**MGAL_10B067015, C2 domain-containing protein, Mytilus galloprovincialis**

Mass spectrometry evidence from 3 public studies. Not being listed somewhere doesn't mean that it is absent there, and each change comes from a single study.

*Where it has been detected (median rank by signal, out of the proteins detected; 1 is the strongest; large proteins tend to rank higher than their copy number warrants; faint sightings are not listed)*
• oocytes [rank 60 of 2700 (1 study)]
• gill [rank 170 of 3600 (1 study)]
• hemocytes [rank 110 of 1100 (1 study)]